## Homo sapiens CPXM2 – Inactive carboxypeptidase-like protein X2

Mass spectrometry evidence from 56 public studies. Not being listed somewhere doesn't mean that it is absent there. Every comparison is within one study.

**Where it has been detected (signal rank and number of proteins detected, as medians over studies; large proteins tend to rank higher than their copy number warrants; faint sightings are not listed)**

- carotid atherosclerotic plaque: rank 400 of 3000 (2 studies, 320 to 490)
- carotid artery: rank 370 of 2200 (1 study)
- infrarenal aorta: rank 470 of 2300 (1 study)
- ovary: rank 470 of 2300 (1 study)
- mitral valve: rank 440 of 1900 (2 studies, 340 to 540)
- retinal pigment epithelium: rank 990 of 7100 (1 study)
- mural thrombus: rank 560 of 1700 (1 study)
- NP/inner annulus fibrosus: rank 450 of 990 (1 study)
- lens capsule: rank 400 of 680 (2 studies, 240 to 550)
- outer annulus fibrosus: rank 600 of 1500 (1 study)
- nucleus pulposus: rank 450 of 830 (1 study)
- inner annulus fibrosus: rank 500 of 970 (1 study)
- thoracic aorta: rank 1400 of 6800 (1 study)
- HFFF2 cells: rank 1400 of 6700 (1 study)
- aortic valve: rank 1100 of 3800 (1 study)
- aqueous humor: rank 750 of 1500 (2 studies, 530 to 980)
- cerebrospinal fluid: rank 680 of 1100 (5 studies, 470 to 1100)
- femoral artery: rank 1300 of 3600 (1 study)
- muscle-tendon tissue: rank 1200 of 3000 (1 study)
- amniotic fluid: rank 960 of 1700 (2 studies, 860 to 1000)
- urine: rank 1000 of 2000 (1 study)
- left ventricle myocardium: rank 1300 of 2800 (1 study)
- midbrain organoids: rank 2700 of 6300 (1 study)
- fibroblasts (Homo sapiens with Murine respirovirus): rank 3200 of 7300 (1 study)
- pancreatic tumor: rank 3600 of 8200 (2 studies, 3400 to 3700)
- valve interstitial cells: rank 3400 of 7600 (1 study)
- breast: rank 3400 of 7300 (1 study)
- anterior lens capsule: rank 3000 of 5500 (1 study)
- iPSC-derived cardiomyocytes: rank 3200 of 6000 (1 study)
- HFFF-TERT fibroblasts: rank 3700 of 6900 (2 studies, 3500 to 3800)
- fibroblasts: rank 3900 of 7000 (2 studies, 3200 to 4500)
- lentoid bodies: rank 4400 of 8700 (1 study)
- lung: rank 3900 of 6600 (2 studies, 1100 to 6700)
- head and neck squamous cell carcinoma tumor: rank 4700 of 9200 (1 study)
- ovarian tumor: rank 3900 of 6400 (1 study)
- Hs 578T cells: rank 3800 of 5800 (1 study)
- fibroblasts (Homo sapiens with Human betaherpesvirus 5): rank 4300 of 6900 (1 study)
- dermal fibroblasts: rank 4500 of 7100 (2 studies, 3800 to 5300)
- Merkel cell carcinoma xenograft tumor (Homo sapiens with Mus musculus): rank 5600 of 11000 (1 study)
- HFFF2 cells (Homo sapiens with Human betaherpesvirus 5): rank 4600 of 6800 (1 study)

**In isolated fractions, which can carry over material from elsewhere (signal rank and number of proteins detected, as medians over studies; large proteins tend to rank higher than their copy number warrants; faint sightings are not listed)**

- aorta, anion exchange late peak: rank 160 of 1200 (1 study)
- aorta, anion exchange early peak: rank 170 of 1200 (1 study)
- HFFF-TERT fibroblasts, cell surface: rank 180 of 1200 (1 study)
- aorta, heparin cation exchange peak: rank 250 of 1900 (1 study)
- aorta, whole extract: rank 230 of 1200 (1 study)
- HF-TERT fibroblasts, cell surface (Homo sapiens with human cytomegalovirus): rank 340 of 1700 (1 study)
- mesenchymal stromal cells, extracellular vesicles: rank 390 of 2200 (1 study)
- dental pulp stem cells, culture medium: rank 580 of 2300 (1 study)
- fibroblasts, organelles (Homo sapiens with Murine respirovirus): rank 1200 of 6700 (1 study)
- fibroblasts, organelles: rank 1300 of 6700 (1 study)
- engineered vascular tissue, ECM-enriched extract (guanidine): rank 1900 of 7800 (1 study)

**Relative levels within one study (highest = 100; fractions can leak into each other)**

- fractions of aorta: anion exchange early peak 100, anion exchange late peak 88, whole extract 44

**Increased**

- neoplastic parenchyma vs histologically healthy acinar parenchyma [microdissected parenchymal regions of pancreas from pancreatic ductal adenocarcinoma patients]: 3.8× (n=9)

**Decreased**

- term vs second trimester gestation [extracellular vesicles isolated from human amniotic fluid]: 3.6× (n=6)
- triple-negative breast tumor vs matched adjacent non-tumor tissue [surgically resected breast tissue from patients with triple-negative breast cancer]: 1.6× (n=9)
- vaccinia virus infection (18 h) vs mock [human HFFF-TERT fibroblasts, cell-surface glycoprotein enrichment]: 1.7× (n=2)
- MVA infection (8 h) vs mock-infected [human HFFF-TERT telomerase-immortalised foreskin fibroblasts]: 1.6× (n=2)
- MVA infection (12 h) vs mock-infected [human HFFF-TERT telomerase-immortalised foreskin fibroblasts]: 1.6× (n=2)
- iPSC 201B7 vs parental dermal fibroblasts [human induced pluripotent stem cells 201B7 vs human dermal fibroblasts HDF1388 in culture]: 1.6× (n=3)
- aneurysm tissue without thrombus vs control aorta [infrarenal abdominal aorta tissue from human adults]: 2.9× (n=5)
- day 3 of neuronal differentiation vs undifferentiated iPSCs [human KOLF2.1J iPSCs differentiated into neurons in culture]: quantified only in day 0 (n=5)
- day 7 of neuronal differentiation vs undifferentiated iPSCs [human KOLF2.1J iPSCs differentiated into neurons in culture]: quantified only in day 0 (n=5)
- day 10 of neuronal differentiation vs undifferentiated iPSCs [human KOLF2.1J iPSCs differentiated into neurons in culture]: quantified only in day 0 (n=5)
- day 14 of neuronal differentiation vs undifferentiated iPSCs [human KOLF2.1J iPSCs differentiated into neurons in culture]: quantified only in day 0 (n=5)
- 12 h after enzymatic dissociation vs undissociated monolayer [human induced pluripotent stem cell-derived retinal pigment epithelium monolayers]: 3× (n=3)
- 48 h after enzymatic dissociation vs undissociated monolayer [human induced pluripotent stem cell-derived retinal pigment epithelium monolayers]: 2.8× (n=3)

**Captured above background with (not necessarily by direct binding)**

- nanoparticle set A enrichment vs no nanoparticles [human cerebrospinal fluid peptides in the flow-through of mixed-mode anion exchange glycopeptide enrichment]: 8.1× (n=2)
- nanoparticle set B enrichment vs no nanoparticles [human cerebrospinal fluid peptides in the flow-through of mixed-mode anion exchange glycopeptide enrichment]: 4.8× (n=2)

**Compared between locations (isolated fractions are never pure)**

- anion exchange late peak vs protein extract [guanidine-HCl extracts of thoracic aortic aneurysm tissue from patients]: 1.7× higher (n=4)
- anion exchange early peak vs protein extract [guanidine-HCl extracts of thoracic aortic aneurysm tissue from patients]: 2.3× higher (n=3)
- extracellular vesicles vs input CSF [Homo sapiens cerebrospinal fluid]: 2.5× higher (n=2, technical repeats)